**Prefoldin subunit 1 (PFD1) in Arabidopsis thaliana**

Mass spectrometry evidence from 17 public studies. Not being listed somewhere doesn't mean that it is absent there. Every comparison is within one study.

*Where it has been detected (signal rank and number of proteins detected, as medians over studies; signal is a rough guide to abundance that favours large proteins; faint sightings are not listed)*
- cultured cells; rank 1600 of 3500 (3 studies, 470 to 3200)
- whole plant; rank 2400 of 7700 (2 studies, 2100 to 2600)
- leaf epidermis; rank 1900 of 3700 (1 study)
- leaf epidermis (Arabidopsis thaliana with Fusarium graminearum); rank 2000 of 3600 (1 study)
- leaf; rank 1900 of 3300 (2 studies, 1500 to 2300)
- cell suspension culture; rank 2700 of 4800 (1 study)
- seedling; rank 3200 of 5600 (6 studies, 690 to 4700)
- seed; rank 4700 of 7800 (1 study)

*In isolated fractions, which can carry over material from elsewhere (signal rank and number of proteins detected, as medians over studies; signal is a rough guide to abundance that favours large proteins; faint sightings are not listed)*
- cell suspension culture, soluble fraction; rank 1300 of 6000 (1 study)

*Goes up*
- Arabidopsis thaliana plants; nitrogen starvation vs control with nitrogen, in atg5 knockout: 2-fold (n=4)
- Arabidopsis thaliana plants; nitrogen starvation vs control with nitrogen, in atg7 knockout: 1.9-fold (n=4)
- Arabidopsis thaliana plants; nitrogen starvation vs control with nitrogen, in atg8 nine-gene mutant: 2.6-fold (n=4)

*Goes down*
- whole seedlings of Arabidopsis thaliana Col-0 grown 3 days in the dark; 48 h white light vs 0 h (etiolated): 1.5-fold (n=3)
- whole seedlings of Arabidopsis thaliana Col-0 grown 3 days in the dark; 72 h white light vs 0 h (etiolated): 1.8-fold (n=3)
- Arabidopsis thaliana plants; carbon starvation vs control with carbon, in atg7 knockout: 1.8-fold (n=4)